# Homo sapiens Immunoglobulin lambda variable 8-61 (IGLV8-61)

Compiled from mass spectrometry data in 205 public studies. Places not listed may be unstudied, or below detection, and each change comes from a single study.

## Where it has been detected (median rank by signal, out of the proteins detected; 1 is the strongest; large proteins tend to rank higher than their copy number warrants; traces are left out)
* drain fluid  no. 160 of 1500 (1 study)
* follicular fluid  no. 150 of 980 (1 study)
* surgical drain fluid  no. 240 of 1700 (1 study)
* amniotic fluid  no. 260 of 1700 (2 studies, 260 to 270)
* blood plasma  no. 120 of 350 (56 studies, middle half 100 to 140)
* blood serum  no. 120 of 360 (24 studies, middle half 100 to 140)
* aortic valve  no. 420 of 3800 (1 study)
* carotid atherosclerotic plaque  no. 460 of 4400 (1 study)
* urine  no. 300 of 1500 (7 studies, 130 to 470)
* stool  no. 150 of 370 (1 study)
* blood plasma (Homo sapiens with Severe acute respiratory syndrome coronavirus 2)  no. 140 of 290 (1 study)
* feces  no. 200 of 610 (1 study)
* nasal secretions  no. 300 of 1400 (1 study)
* skull bone marrow  no. 550 of 4300 (1 study)
* synovial fluid  no. 180 of 490 (1 study)
* saliva  no. 240 of 750 (6 studies, 140 to 410)
* bronchoalveolar lavage fluid  no. 320 of 1400 (4 studies, 43 to 3100)
* dermal interstitial fluid  no. 190 of 480 (1 study)
* tear fluid  no. 460 of 2700 (6 studies, 96 to 1400)
* uterine fluid  no. 440 of 2400 (1 study)
* intervertebral disc  no. 340 of 1400 (1 study)
* cerebrospinal fluid  no. 270 of 900 (14 studies, middle half 230 to 340)
* bile  no. 430 of 2000 (2 studies, 290 to 570)
* aqueous humor  no. 270 of 740 (6 studies, 110 to 280)
* intervertebral disc (Homo sapiens with Mycobacterium tuberculosis)  no. 370 of 1400 (1 study)
* gingival crevicular fluid  no. 320 of 880 (1 study)
* gingival crevicular fluid (Homo sapiens with microbial community)  no. 540 of 2500 (1 study)
* blood  no. 300 of 710 (3 studies, 180 to 1400)
* vitreous humor  no. 270 of 560 (3 studies, 95 to 330)
* bronchoalveolar lavage fluid (Homo sapiens with Severe acute respiratory syndrome coronavirus 2)  no. 340 of 720 (1 study)
* subcutaneous adipose tissue  no. 920 of 4800 (2 studies, 880 to 950)
* thrombus  no. 640 of 2300 (1 study)
* meninges  no. 870 of 3100 (1 study)
* ocular surface  no. 640 of 1600 (1 study)
* wound fluid  no. 440 of 750 (1 study)
* vertebra bone marrow  no. 1200 of 5400 (1 study)
* lung  no. 1500 of 7300 (4 studies, 590 to 4100)
* sonicate fluid  no. 760 of 1900 (2 studies, 240 to 1300)
* thoracic aorta  no. 1500 of 6800 (1 study)
* pelvis bone marrow  no. 1400 of 5500 (1 study)
* skull  no. 1200 of 4200 (2 studies, 290 to 2200)
* colon  no. 1500 of 5600 (2 studies, 1300 to 1600)
* saliva (microbial community with Homo sapiens)  no. 660 of 1100 (1 study)
* olfactory mucosa  no. 1200 of 3300 (1 study)
* pelvis  no. 1500 of 5400 (1 study)
* breast  no. 1900 of 5900 (1 study)
* colorectal tumor  no. 2500 of 10000 (1 study)
* colon goblet cells  no. 2100 of 6800 (1 study)
* mitral valve  no. 1400 of 3000 (1 study)
* occipital artery  no. 1800 of 4200 (1 study)
* skin  no. 1900 of 4700 (5 studies, 1700 to 2100)
* head and neck squamous cell carcinoma tumor  no. 2700 of 9200 (1 study)
* vertebra  no. 2300 of 5700 (1 study)
* lung tumor  no. 2600 of 6800 (2 studies, 920 to 4300)
* synovial membrane  no. 2700 of 7000 (1 study)
* heart  no. 2400 of 4200 (1 study)
* ovarian tumor  no. 3300 of 7700 (2 studies, 3000 to 3600)
* liver metastasis  no. 3200 of 7000 (1 study)
* medulloblastoma  no. 3600 of 8200 (1 study)
* medulloblastoma tumor  no. 3700 of 8300 (1 study)
* anterior lens capsule  no. 3000 of 5500 (1 study)
* myocardium  no. 3200 of 6000 (1 study)
* melanoma  no. 3300 of 6100 (2 studies, 1900 to 4700)
* metastatic pancreatic ductal adenocarcinoma tumor  no. 3600 of 7000 (1 study)
* breast tumor  no. 3300 of 5800 (2 studies, 3200 to 3400)
* right atrium  no. 3300 of 5200 (1 study)
* left ventricle  no. 3500 of 5800 (2 studies, 2900 to 4000)
* liver  no. 3900 of 7000 (3 studies, 3800 to 4300)
* craniopharyngioma  no. 3300 of 5300 (1 study)
* esophagus  no. 4000 of 6000 (1 study)

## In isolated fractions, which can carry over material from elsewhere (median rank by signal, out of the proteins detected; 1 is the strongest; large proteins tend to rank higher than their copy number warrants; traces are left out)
* blood serum, extracellular vesicles (Homo sapiens with Mycobacterium tuberculosis)  no. 54 of 390 (1 study)
* bone marrow, extracellular vesicles  no. 150 of 950 (1 study)
* blood plasma, depleted of abundant proteins  no. 160 of 1100 (5 studies, 100 to 300)
* blood serum, extracellular vesicles  no. 120 of 580 (2 studies, 58 to 170)
* blood serum, depleted of abundant proteins  no. 120 of 620 (3 studies, 89 to 290)
* blood plasma, extracellular vesicles  no. 140 of 780 (10 studies, middle half 130 to 160)
* blood plasma, perchloric acid-soluble fraction  no. 150 of 660 (1 study)
* saliva, extracellular vesicles  no. 240 of 900 (2 studies, 150 to 340)
* cerebrospinal fluid, bead-enriched fraction  no. 420 of 1500 (1 study)

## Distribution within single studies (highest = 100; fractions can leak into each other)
* fractions of blood plasma: whole 100, extracellular vesicles 76

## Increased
* serum from infants in a mother-infant cohort; 12 months of age vs 3 months of age: 1.6-fold (n=22)
* intestinal biopsies (ileum or colon) from newly diagnosed, treatment-naive patients and healthy controls; Crohn's disease vs healthy control: 3.4-fold (n=67)
* urine of adult people; CKD stage 5 vs healthy controls: 2.8-fold (n=6)
* urine of adult people; CKD stage 5 vs CKD stage 1: 2.8-fold (n=9)
* urine of people in living kidney transplantation; recipients 4 weeks after transplantation vs donors before transplantation: 2.8-fold (n=23)
* tissue-engineered human veins; reconditioning with whole blood vs decellularized: 4.9-fold (n=15)

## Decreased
* large extracellular vesicles isolated from blood plasma of healthy adults; 7 days storage vs immediate processing, citrate tube: 3.6-fold (n=3)
* skin tape strips from adults with moderate-to-severe atopic dermatitis, abrocitinib arm; abrocitinib 4 weeks vs before treatment, lesional skin: 4.2-fold (n=11)

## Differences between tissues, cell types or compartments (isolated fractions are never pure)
* Homo sapiens blood plasma; extracellular vesicles vs neat plasma: 4.8-fold higher (n=2, technical repeats)